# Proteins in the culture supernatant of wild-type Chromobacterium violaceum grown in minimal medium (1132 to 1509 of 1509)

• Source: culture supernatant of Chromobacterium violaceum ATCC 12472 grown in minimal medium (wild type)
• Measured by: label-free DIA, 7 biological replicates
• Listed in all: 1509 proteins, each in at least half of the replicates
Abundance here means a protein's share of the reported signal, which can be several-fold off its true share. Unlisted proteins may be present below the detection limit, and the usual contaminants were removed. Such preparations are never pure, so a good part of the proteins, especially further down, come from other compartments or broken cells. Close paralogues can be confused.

gene,accession,name,amount (ppm)
CV_1753,Q7NX75,Type I-F CRISPR-associated protein Csy2,15
CV_3581,Q7NS46,JmjC domain-containing protein,15
CV_0705,Q7P063,Peptidyl-prolyl cis-trans isomerase,15
cstA2,Q7P007,Carbon starvation protein,15
CV_4072,Q7NQR5,Nudix hydrolase domain-containing protein,15
CV_3989,Q7NQZ6,DUF3304 domain-containing protein,14
CV_2237,Q7NVV5,Probable POT family transport protein,14
CV_3281,Q7NSY8,Probable sodium:solute symporter,14
CV_3147,Q7NTB2,DUF917 domain-containing protein,14
CV_0931,Q7NZJ1,Probable phenazine biosynthesis protein,14
CV_2560,Q7NUY7,Alpha-2-macroglobulin,14
CV_1720,Q7NXA7,ADP/GDP-polyphosphate phosphotransferase,14
surE,Q7NRV1,5'-nucleotidase SurE,14
CV_1570,Q7NXQ6,Mg-protoporphyrin IX chelatase,14
lolC,Q7NTT9,Lipoprotein releasing system trasmembrane protein,14
CV_1764,Q7NX65,Probable propionyl-CoA carboxylase (Beta subunit),14
treB,Q7NSW9,Protein-N p-phosphohistidine-sugar phosphotransferase,14
ftsY,Q7NQD7,Signal recognition particle receptor FtsY,14
pdxA,Q7NQA9,4-hydroxythreonine-4-phosphate dehydrogenase,14
CV_1920,Q7NWR0,Probable pirin-like protein,14
pdxH,Q7P203,Pyridoxine/pyridoxamine 5'-phosphate oxidase,14
CV_0746,Q7P023,NYN domain-containing protein,14
CV_0085,Q7P1X7,Carboxymuconolactone decarboxylase-like domain-containing protein,14
CV_3789,Q7NRJ2,Probable glycerate dehydrogenase,14
CV_0108,Q7P1V4,Cell envelope biogenesis protein TolA,14
ugd,Q7NTL3,UDP-glucose 6-dehydrogenase,13
pqiB,Q7NUZ9,Paraquat-inducible protein B,13
ispA,Q7NUK6,Geranyltranstransferase,13
guaC,Q7NTY1,GMP reductase,13
CV_4075,Q7NQR2,Polyphosphate kinase-2-related domain-containing protein,13
CV_2020,Q7NWG9,VOC domain-containing protein,13
nuoM,Q7NZG9,"NADH-ubiquinone oxidoreductase, chain M",13
CV_3643,Q7NRY4,Multicopper oxidase mco,13
ftsK,Q7NV66,Cell division ftsk transmembrane protein,13
CV_0994,Q7NZC8,Xcc1710-like domain-containing protein,13
ubiX,Q7NST3,Flavin prenyltransferase UbiX,13
CV_2283,Q7NVQ9,AIPR protein,13
CV_2916,Q7NTY7,LPS export ABC transporter permease LptG,12
betA,Q7NYH4,Glucose-methanol-choline oxidoreductase,12
htpX,Q7NQ77,Protease HtpX homolog,12
uvrA,Q7NWT6,UvrABC system protein A,12
CV_2984,Q7NTR9,Probable flagellar protein flgJ,12
CV_0244,Q7P1G9,EthD domain-containing protein,12
CV_4235,Q7NQA5,Probable (S)-2-hydroxy-acid oxidase,12
potF2,Q7NZJ7,Putrescine-binding periplasmic protein,12
exbD5,Q7M7C0,Biopolymer transport exbD transmembrane protein,12
glpQ,Q7NU49,Glycerophosphoryl diester phosphodiesterase,12
CV_2915,Q7NTY8,Lipopolysaccharide export system permease protein LptF,12
CV_1792,Q7NX37,Uncharacterized protein,12
CV_1457,Q7NY18,Reductase,12
rfbG,Q7NR92,"CDPglucose 4,6-dehydratase",12
CV_1955,Q7NWM8,Probable protease,12
rfbA,Q7NQX3,Glucose-1-phosphate thymidylyltransferase,12
CV_2127,Q7NW63,Probable bacteriophage tail core protein,12
CV_3077,Q7NTH7,Oxidoreductase,12
CV_1188,Q7NYT4,Probable competence protein,12
CV_0063,Q7P1Z9,DUF2145 domain-containing protein,12
CV_2670,Q7NUM7,Amidohydrolase 3 domain-containing protein,12
ispB,Q7NZS4,Octaprenyl-diphosphate synthase,12
CV_1487,Q7NXY9,Probable iron transport system ATP-binding protein,12
nrdE,Q7NY29,Vitamin B12-dependent ribonucleotide reductase,12
CV_3073,Q7NTI1,Flavin reductase like domain-containing protein,12
murF,Q7NPZ5,UDP-N-acetylmuramoyl-tripeptide--D-alanyl-D-alanine ligase,12
rpoS,Q7NRU8,RNA polymerase sigma factor RpoS,12
moaC,Q7NQ07,Cyclic pyranopterin monophosphate synthase,12
flgK1,Q7NU24,Flagellar hook-associated protein 1,12
cysH,Q7NS52,Adenosine 5'-phosphosulfate reductase,12
CV_3155,Q7NTA4,N-acetyltransferase domain-containing protein,12
CV_3970,Q7NR15,Lipoprotein,12
CV_3325,Q7NSU5,AsmA domain-containing protein,12
CV_0437,Q7P0X8,Probable ABC transporter ATP-binding protein,12
CV_3390,Q7NSN1,Peptidase C39-like domain-containing protein,12
CV_4021,Q7NQW5,Probable glycosyl transferase,12
murD,Q7NPZ7,UDP-N-acetylmuramoylalanine--D-glutamate ligase,12
alkK,Q7NZM4,Acyl-CoA synthetase,11
pcnB,Q7NXJ4,Poly(A) polymerase I,11
gst1,Q7NYV8,Glutathione S-transferase family protein,11
mglA,Q7NVJ4,"Sugar ABC transporter, ATP-binding protein",11
CV_2938,Q7NTW5,Metallo-beta-lactamase domain-containing protein,11
CV_2976,Q7NTS7,Probable oxidoreductase,11
amtB,Q7NQY2,Ammonium transporter,11
folE,Q7NYZ2,GTP cyclohydrolase 1,11
zapD,P60012,Cell division protein ZapD,11
dnaX,Q7NXL6,DNA polymerase III subunit gamma/tau,11
CV_3939,Q7NR45,Uncharacterized protein,11
lapB,Q7NTL1,Lipopolysaccharide assembly protein B,11
CV_2004,Q7NWI5,GAF domain-containing protein,11
CV_0430,Q7P0Y5,Uncharacterized protein,11
rsuA,Q7P125,Pseudouridine synthase,10
CV_3028,Q7NTM6,Probable iron-sulphur protein,10
CV_4157,Q7NQI0,MOSC domain-containing protein,10
putA,Q7NXT8,Bifunctional protein PutA,10
CV_4389,Q7NPV3,Probable transport membrane protein,10
glnK,Q7NQY3,Nitrogen regulatory protein P-II-2,10
aroB,Q7NZU4,3-dehydroquinate synthase,10
CV_0982,Q7NZE0,Probable transcription regulator protein,10
CV_4239,Q7NQA1,Probable amidase from nicotinamidase family,10
CV_4305,Q7NQ35,Probable metallopeptidase,10
mnmA,Q7MBE1,tRNA-specific 2-thiouridylase MnmA,10
motA1,Q7NWG3,Chemotaxis motA protein,10
CV_0170,Q7P1P3,Probable methyl transferase,9.8
CV_3815,Q7NRG6,Type II secretion system protein GspC N-terminal domain-containing protein,9.7
ihfA,Q7NYC0,Integration host factor subunit alpha,9.7
CV_3717,Q7NRR3,CreA protein,9.7
CV_3067,Q7NTI7,Probable cobalamin synthesis protein,9.7
fes,Q7NVW1,Enterochelin esterase,9.7
CV_2055,Q7NWD5,Glycolipid-binding domain-containing protein,9.6
hisM1,Q7NZR7,Histidine transport system membrane protein M,9.6
CV_3388,Q7NSN2,N-acetyltransferase domain-containing protein,9.6
CV_0896,Q7NZM6,Probable two-component sensor,9.6
CV_0577,Q7P0J0,"Probable transcriptional regulator, MarR family",9.5
dgk,Q7NXJ2,Deoxyguanosine kinase,9.5
fepB,Q7NVV3,Ferrienterobactin-binding periplasmic protein,9.4
CV_3027,Q7NTM7,Probable ferredoxin,9.4
gmk,Q7NRL1,Guanylate kinase,9.4
CV_0839,Q7NZT2,Probable transcriptional regulator,9.4
CV_0148,Q7P1R5,Probable transcriptional regulator,9.4
ffh,Q7NRE9,Signal recognition particle protein,9.3
ispE,Q7NQS8,4-diphosphocytidyl-2-C-methyl-D-erythritol kinase,9.3
CV_1047,Q7NZ75,Histidine phosphatase family protein,9.2
fumC,Q7NZ02,Fumarate hydratase class II,9.2
mdmC,Q7P1M0,O-methyltransferase,9.2
CV_3419,Q7NSK4,Large ribosomal RNA subunit accumulation protein YceD,9.1
trmB,Q7NRJ5,tRNA (guanine-N(7)-)-methyltransferase,9.1
CV_1907,Q7NWS3,Flagellar assembly protein T N-terminal domain-containing protein,8.9
CV_1340,Q7NYD4,Peptidase S1 domain-containing protein,8.9
CV_0926,Q7NZJ6,dITP/XTP pyrophosphatase,8.9
CV_1182,Q7NYU0,Reactive intermediate/imine deaminase,8.8
CV_2409,Q7NVD4,Uncharacterized protein,8.7
CV_0871,Q7NZQ0,Probable amino-acid permease transmembrane protein,8.6
pncB,Q7NSK2,Nicotinate phosphoribosyltransferase,8.6
orn,Q7NVH5,Oligoribonuclease,8.5
CV_1855,Q7NWX4,Probable iron uptake ABC transporter periplasmic solute-binding protein,8.5
CV_0968,Q7NZF4,"Probable transcriptional regulator, AsnC family",8.5
miaB,Q7NQI8,tRNA-2-methylthio-N(6)-dimethylallyladenosine synthase,8.4
CV_2766,Q7NUD4,Probable transmembrane protein,8.4
CV_0194,Q7P1L9,Probable glutathione transferase,8.4
minE,Q7NSP3,Cell division topological specificity factor,8.4
CV_3353,Q7NSR7,Peptidase M23 domain-containing protein,8.3
CV_2374,Q7NVG9,Co-chaperone DjlA N-terminal domain-containing protein,8.3
fmt,Q7NQ76,Methionyl-tRNA formyltransferase,8.3
queF,Q7NRN0,NADPH-dependent 7-cyano-7-deazaguanine reductase,8.3
CV_1170,Q7NYV2,Probable iron-sulfur 4Fe-4S ferredoxin transmembrane protein,8.2
CV_3207,Q7NT54,Peptidase,8.2
prfC,Q7NVF7,Peptide chain release factor 3,8.1
ppx,Q7NYL2,Exopolyphosphatase,8.1
CV_0361,Q7P153,S-adenosylmethionine-dependent methyltransferase domain-containing protein,8.1
CV_2931,Q7NTX2,BolA family transcriptional regulator,8.1
CV_0310,Q7P1A3,Histidine kinase,8.1
CV_2240,Q7NVV2,Probable multidrug efflux protein,8
cysG,Q7NZV7,Siroheme synthase,8
CV_3255,Q7NT10,microbial collagenase,7.9
htrB,Q7NZG1,Lipid A biosynthesis lauroyl acyltransferase,7.9
CV_0615,Q7P0F2,VOC domain-containing protein,7.8
CV_1140,Q7NYY2,Probable aldo-keto reductase,7.7
grxC,Q7NYZ6,Glutaredoxin,7.6
CV_2904,Q7NTZ9,Putative glutamate--cysteine ligase 2,7.5
rfbD,Q7NQX4,dTDP-4-dehydrorhamnose reductase,7.5
CV_3813,Q7NRG8,Type II secretion system protein E,7.5
CV_3508,Q7NSB8,"6-carboxy-5,6,7,8-tetrahydropterin synthase",7.5
CV_2565,Q7NUY2,Probable oxidoreductase,7.5
CV_0021,Q7P240,Putative 8-amino-7-oxononanoate synthase,7.5
CV_3831,Q7NRF1,Probable DNA transport competence protein,7.4
CV_3611,Q7NS16,Probable bifunctional dGTP-pyrophosphohydrolase/thiamine phosphate synthase,7.4
CV_1657,Q7NXG9,"D,D-heptose 1,7-bisphosphate phosphatase",7.4
CV_0568,Q7P0J9,Probable anthranilate synthase,7.4
rimM,Q7NRV6,Ribosome maturation factor RimM,7.3
CV_1754,Q7NX74,Type I-F CRISPR-associated protein Csy1,7.3
CV_0318,Q7P195,Putative glucose-6-phosphate 1-epimerase,7.3
CV_2238,Q7NVV4,Uncharacterized protein,7.3
cheR3,Q7NRT7,Chemotaxis protein methyltransferase,7.2
CV_2801,Q7NUA2,Uncharacterized protein,7.1
CV_3363,Q7NSQ7,DUF1615 domain-containing protein,7.1
CV_4308,Q7NQ32,Solute-binding protein family 3/N-terminal domain-containing protein,7.1
ompH,Q7NVY5,Outer membrane protein,7.1
cysE,Q7P217,Serine acetyltransferase,7
CV_0354,Q7P160,D-alanyl-D-alanine carboxypeptidase-like core domain-containing protein,6.9
CV_1532,Q7NXU4,"Probable dioxygenase, alpha subunit",6.9
CV_2800,Q7NUA3,Lipoprotein SmpA/OmlA domain-containing protein,6.9
wrbA,Q7NZW0,Trp repressor binding protein,6.9
CV_1791,Q7NX38,SpoVR family protein,6.9
CV_2765,Q7NUD5,Probable transmembrane protein,6.8
suhB,Q7NRY3,Inositol-1-monophosphatase,6.8
purN,Q7NS11,Phosphoribosylglycinamide formyltransferase,6.8
dapE,Q7NY19,Succinyl-diaminopimelate desuccinylase,6.8
CV_0739,Q7P030,S-formylglutathione hydrolase,6.8
rnsA,Q7NZG2,RNase I,6.7
CV_4092,Q7NQP5,Probable aldehyde dehydrogenase,6.7
CV_0087,Q7P1X5,Probable metallo-beta-lactamase,6.7
CV_2819,Q7NU84,Probable glutamate-1-semialdehyde aminotransferase,6.7
CV_3386,Q7NSN4,Pseudouridine synthase,6.6
CV_0228,Q7P1I5,"Probable beta-1,4-glucosyltransferase",6.6
CV_0629,Q7P0D8,Transporter,6.6
dedA,Q7NYD1,DedA protein family,6.5
CV_3008,Q7NTP6,Response regulatory domain-containing protein,6.5
exdD,Q7NSS3,Biopolymer transport exbD-related transmembrane protein,6.5
nuoN,Q7NZG8,NADH-quinone oxidoreductase subunit N,6.5
CV_4070,Q7NQR7,"Probable ABC transporter, ATP-binding protein",6.5
pntA,Q7P1W1,"NAD(P) transhydrogenase, alpha subunit",6.4
CV_2286,Q7NVQ6,SnoaL-like domain-containing protein,6.4
darP,Q7NT63,Dual-action ribosomal maturation protein DarP,6.4
CV_3676,Q7NRV4,Probable acetyl-CoA synthetase,6.4
mnmE,Q7NPT9,tRNA modification GTPase MnmE,6.4
pilQ,Q7NZU2,Type IV pilus biogenesis and competence protein PilQ,6.3
prfA,Q7P1Y2,Peptide chain release factor 1,6.3
phaC,Q9ZHI2,Poly(3-hydroxyalkanoate) polymerase,6.3
ampG,Q7NZY6,"MFS family, muropeptide transporter",6.3
rhlE4,Q7NZB9,ATP-dependent RNA helicase,6.2
CV_2062,Q7NWC8,Thioredoxin family protein,6.2
CV_3961,Q7NR24,(5-formylfuran-3-yl)methyl phosphate synthase,6.2
murG,Q7NPZ9,UDP-N-acetylglucosamine--N-acetylmuramyl-(pentapeptide) pyrophosphoryl-undecaprenol N-acetylglucosamine transferase,6.2
CV_3461,Q7NSG5,GGDEF domain-containing protein,6.2
CV_0406,Q7P108,Probable bacteriophage transcriptional regulator,6.1
CV_2723,Q7NUH5,Acyl-coenzyme A dehydrogenase,6.1
CV_1052,Q7NZ70,Uncharacterized protein,6.1
rlmD,Q7NWP9,23S rRNA (uracil(1939)-C(5))-methyltransferase RlmD,6.1
hemH,Q7NV65,Ferrochelatase,6.1
acpA,Q7NSA1,Acid phosphatase,6.1
bioA,Q7NQD0,Adenosylmethionine-8-amino-7-oxononanoate aminotransferase,6
mraZ,Q7NPZ0,Transcriptional regulator MraZ,6
minC,Q7NSP5,Probable septum site-determining protein MinC,6
folB,Q7NRU1,Dihydroneopterin aldolase,5.9
cbiC,Q7NXQ9,Precorrin-8X methylmutase,5.9
CV_1119,Q7NZ03,Solute-binding protein family 3/N-terminal domain-containing protein,5.9
CV_1822,Q7NX07,Probable permease protein,5.9
fruA,Q7NTK0,Protein-N p-phosphohistidine-sugar phosphotransferase,5.8
hscB,Q7NZ31,Co-chaperone protein HscB homolog,5.8
CV_2724,Q7NUH4,"Probable transcriptional regulator, TetR family",5.7
CV_2203,Q7NVY7,Zinc metalloprotease,5.7
CV_2708,Q7MBF0,"Probable transcriptional regulator, Crp/Fnr family",5.7
kup2,Q7P0J4,Probable potassium transport system protein Kup 2,5.5
tar,Q7P230,Methyl-accepting chemotaxis protein II,5.4
CV_1227,Q7NYP6,Type I-C CRISPR-associated protein Cas7/Csd2,5.4
CV_3710,Q7NRS0,Putative phosphoenolpyruvate synthase regulatory protein,5.4
aroF,Q7NXZ5,Phospho-2-dehydro-3-deoxyheptonate aldolase,5.4
CV_3331,Q7NST9,"Probable ABC transporter, ATP-binding protein",5.4
ptsH,Q7MBF9,Sugar transport PTS system phosphocarrier protein HPR,5.3
CV_4314,Q7NQ27,VOC domain-containing protein,5.3
spoT,Q7MBD5,"Guanosine-3',5'-bis(Diphosphate) 3'-diphosphatase",5.3
CV_4298,Q7NQ42,Probable glutamine synthetase,5.2
hisH,Q7P0F1,Imidazole glycerol phosphate synthase subunit HisH,5.2
ispD,Q7NYL6,2-C-methyl-D-erythritol 4-phosphate cytidylyltransferase,5.2
gpsA,Q7NYZ3,Glycerol-3-phosphate dehydrogenase [NAD(P)+],5.1
ispH,Q7NS59,4-hydroxy-3-methylbut-2-enyl diphosphate reductase,5.1
CV_3029,Q7NTM5,LUD domain-containing protein,5.1
tmk,Q7NRQ7,Thymidylate kinase,5.1
der,Q7NS92,GTPase Der,5.1
CV_3799,Q7NRI2,CRM domain-containing protein,5
acrB,Q7NVV1,Efflux pump membrane transporter,5
CV_2363,Q7NVI0,GAF domain-containing protein,5
CV_2077,Q7NWB3,Acyl-coenzyme A:6-aminopenicillanic acid acyl-transferase,4.9
anmK,Q7NV67,Anhydro-N-acetylmuramic acid kinase,4.9
sipA,Q7NUT1,Invasion protein,4.9
CV_3794,Q7NRI7,Endonuclease/exonuclease/phosphatase domain-containing protein,4.9
rfbH,Q7NR93,CDP-6deoxy-D-xylo-4-hexulose-3-dehydrase,4.8
CV_0533,Q7P0N3,Probable outer membrane protein,4.8
CV_2232,Q7NVW0,Probable MbtH-like protein,4.8
CV_2250,Q7NVU2,PepSY domain-containing protein,4.8
ligA,Q7NR81,DNA ligase,4.8
CV_3327,Q7NSU3,Probable KpsF/GutQ family protein,4.8
CV_3150,Q7NTA9,Probable beta-lactamase,4.7
CV_0742,Q7P027,37-kD nucleoid-associated bacterial protein,4.7
CV_1086,Q7NZ36,Probable glutathione S-transferase,4.6
CV_0516,Q7P0Q0,Probable calcium binding hemolysin,4.6
CV_4387,Q7NPV5,Probable cytochrome c-type biogenesis protein,4.6
CV_3348,Q7NSS2,Probable exbB-like biopolymer transport,4.6
dnaQ,Q7NYL7,DNA polymerase III subunit epsilon,4.5
serB,Q7NSB0,Phosphoserine phosphatase,4.5
CV_2367,Q7NVH6,Probable transmembrane protease,4.5
tap,Q7P0E0,Methyl-accepting chemotaxis protein IV,4.5
ppK,Q7NSR3,Polyphosphate kinase,4.5
CV_1136,Q7NYY6,Carbonic anhydrase,4.3
flgI2,Q7NU22,Flagellar P-ring protein 2,4.3
CV_2561,Q7NUY6,Alpha/beta hydrolase,4.3
CV_2666,Q7NUN1,Uncharacterized protein,4.3
CV_4303,Q7NQ37,UPF0502 protein CV_4303,4.2
CV_3806,Q7NRH5,Probable general secretion pathway protein L,4.2
CV_4125,Q7NQL2,Probable acetyltransferase,4.2
mfd,Q7NYX6,Transcription-repair-coupling factor,4.1
hisM2,Q7NTG8,Histidine transport system membrane protein M,4.1
CV_0768,Q7P001,Probable outer membrane multidrug resistance lipoprotein,4.1
natC,Q7NR59,Periplasmic type I secretion system,4.1
bglB,Q7NYK2,Beta-glucosidase,4
CV_4032,Q7NQV5,DegT/DnrJ/EryC1/StrS aminotransferase family protein,4
CV_2911,Q7NTZ2,Cobalamin adenosyltransferase,3.9
lafT,Q7NTR5,Chemotaxis lafT protein,3.9
sbcB,Q7NYE5,Exodeoxyribonuclease I,3.9
CV_2668,Q7NUM9,Uncharacterized protein,3.9
CV_0127,Q7MBG2,Probable Cytidine deaminase,3.8
pgi2,Q7NVH4,Glucose-6-phosphate isomerase 2,3.8
CV_4261,Q7NQ79,DUF4390 domain-containing protein,3.7
CV_1780,Q7NX49,Probable long chain fatty-acid CoA ligase,3.7
adc,Q7NSA6,Acetoacetate decarboxylase,3.7
CV_3552,Q7NS74,Bacterioferritin,3.6
nadK,Q7NVM0,NAD kinase,3.6
uvrB,Q7NTA7,UvrABC system protein B,3.6
CV_1809,Q7NX20,2-methylcitrate dehydratase,3.5
CV_3218,Q7NT44,Threonylcarbamoyl-AMP synthase,3.5
visC,Q7NTD8,Oxidoreductase protein,3.5
dadB,Q7NRI8,Alanine racemase,3.5
CV_1029,Q7NZ93,"Probable transcriptional regulator, GntR family",3.4
CV_4117,Q7NQM0,Probable glycosyltransferase,3.4
CV_4093,Q7NQP4,Uncharacterized protein,3.4
CV_0273,Q7P1E0,Phosphodiesterase,3.4
CV_2500,Q7NV45,Serine aminopeptidase S33 domain-containing protein,3.4
mnmG,Q7P0A6,tRNA uridine 5-carboxymethylaminomethyl modification enzyme MnmG,3.4
cobT,Q7P0S3,Nicotinate-nucleotide--dimethylbenzimidazole phosphoribosyltransferase,3.3
fabH,Q7NSK7,Beta-ketoacyl-[acyl-carrier-protein] synthase III,3.3
dfp,Q7NTH4,Coenzyme A biosynthesis bifunctional protein CoaBC,3.2
hprK,Q7NST5,HPr kinase/phosphorylase,3.1
ddlA,Q7NV72,D-alanine--D-alanine ligase A,3.1
CV_1033,Q7NZ89,Sensor domain-containing diguanylate cyclase,3
CV_4133,Q7NQK4,SAM-dependent methyltransferase,3
recR,Q7NXL4,Recombination protein RecR,3
nudJ,Q7NSM0,Phosphatase NudJ,2.9
preP,Q7NQ34,Prolyl endopeptidase,2.9
CV_0334,Q7P179,Methyltransferase type 11 domain-containing protein,2.9
CV_3923,Q7NR61,Probable transport/efflux transmembrane protein,2.9
cbiF,Q7NXR2,Precorrin-4 C11-methyltransferase protein,2.8
CV_0575,Q7P0J2,Transglycosylase SLT domain-containing protein,2.7
CV_1038,Q7NZ84,Nucleotidyltransferase,2.7
queC,Q7NSB9,7-cyano-7-deazaguanine synthase,2.7
CV_0122,Q7P1U0,Bcr/CflA family efflux transporter,2.6
frdA,Q7NSQ1,Fumarate reductase flavoprotein subunit,2.6
CV_3543,Q7NS83,SPOR domain-containing protein,2.6
fadD2,Q7NY16,Long chain fatty-acid CoA ligase,2.6
gltP,Q7NSL3,Proton/sodium-glutamate symport protein,2.5
CV_4132,Q7NQK5,Probable pteridine reductase,2.4
manC,Q7NT82,mannose-1-phosphate guanylyltransferase,2.4
fliF1,Q7NTC3,Flagellar M-ring protein,2.4
CV_2732,Q7NUG6,Probable membrane protein,2.2
rsmH,Q7NPZ1,Ribosomal RNA small subunit methyltransferase H,2.2
tauD,Q7NU48,Taurine dioxygenase,2.2
fliM,Q7NTC9,Flagellar motor switch protein FliM,2.2
pth,Q7NQT1,Peptidyl-tRNA hydrolase,2.2
tgt,Q7NYC7,Queuine tRNA-ribosyltransferase,2.1
cobN,Q7NXQ5,Cobalamin biosynthesis protein,2.1
fadH,Q7P1P4,"2,4-dienoyl-CoA reductase FadH1",2.1
CV_4233,Q7NQA7,TPM domain-containing protein,2
CV_0488,Q7P0S8,SPOR domain-containing protein,2
hoxX,Q7NQJ5,HoxX-like protein,1.9
CV_1740,Q7NX87,Probable acetyltransferases,1.9
ilvB,Q7NR95,Acetolactate synthase,1.9
CV_4207,Q7NQD3,Polymerase,1.9
CV_1358,Q7NYB6,Probable methyl-accepting chemotaxis protein IV,1.8
recN,Q7NVM1,DNA repair protein RecN,1.8
suhB2,Q7P148,Myo-inositol-1(Or 4)-monophosphatase,1.8
CV_1681,Q7NXE6,"Probable ABC transporter, periplasmic binding protein",1.8
CV_2037,Q7NWF3,Probable dihydrolipoamide dehydrogenase,1.7
CV_0504,Q7P0R2,Uncharacterized protein,1.7
mobB,Q7NV13,Molybdopterin-guanine dinucleotide biosynthesis protein B,1.7
CV_1970,Q7NWL3,Probable TonB-dependent receptor protein,1.6
coaD,Q7NZ19,Phosphopantetheine adenylyltransferase,1.6
CV_1156,Q7NYW6,Probable acy-CoA thioester hydrolase-related protein,1.6
hflX,Q7NS94,GTPase HflX,1.6
queA,Q7NZD4,S-adenosylmethionine:tRNA ribosyltransferase-isomerase,1.6
CV_2383,Q7NVG0,Uncharacterized protein,1.6
CV_0007,Q7P254,DUF2357 domain-containing protein,1.6
CV_0246,Q7P1G7,"Probable biphenyl-2,3-diol 1,2-dioxygenase III",1.5
CV_3943,Q7NR41,Probable ATP-binding component of ABC transporter,1.5
rlmB,Q7NYX3,23S rRNA (guanosine-2'-O-)-methyltransferase RlmB,1.5
fliW,Q7NWN5,Flagellar assembly factor FliW,1.5
atoS,Q7NQ80,histidine kinase,1.5
trmJ,Q7NRY2,tRNA (cytidine/uridine-2'-O-)-methyltransferase TrmJ,1.5
fdoH,Q7NRE2,Formate dehydrogenase,1.4
parE,Q7NZ09,DNA topoisomerase 4 subunit B,1.4
CV_4109,Q7NQM8,DUF218 domain-containing protein,1.4
CV_0578,Q7P0I9,Guanine deaminase,1.4
CV_3420,Q7NSK3,7-methyl-GTP pyrophosphatase,1.3
ubiD,Q7NQN3,3-octaprenyl-4-hydroxybenzoate carboxy-lyase,1.3
CV_2184,Q7NW06,"Probable ABC transport protein, msbA family",1.3
CV_4296,Q7NQ44,DUF2252 domain-containing protein,1.2
CV_3885,Q7NR99,Uncharacterized protein,1.1
CV_3098,Q7NTF8,Uncharacterized protein,1
lolD,Q7NTU0,Lipoprotein-releasing system ATP-binding protein LolD,0.92
rfe,Q7NQW9,Undecaprenyl-phosphate alpha-N-acetylglucosaminyltransferase,0.71
murB,Q7NXN4,UDP-N-acetylenolpyruvoylglucosamine reductase,0.59
pyrD,Q7NX17,Dihydroorotate dehydrogenase (quinone),0.35